LPPG (Lipid phosphate phosphatase gamma), Arabidopsis thaliana

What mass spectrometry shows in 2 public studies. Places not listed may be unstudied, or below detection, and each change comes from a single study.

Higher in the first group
  nitrogen starvation vs control with nitrogen, in atg5 knockout — Arabidopsis thaliana plants — 2.2× (n=4)
  nitrogen starvation vs control with nitrogen, in atg8 nine-gene mutant — Arabidopsis thaliana plants — 1.6× (n=4)

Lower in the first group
  imbibed (48 h) vs after-ripened seeds, monosomal fraction — seeds of Arabidopsis thaliana accession Cvi-0 — 2.3× (n=3)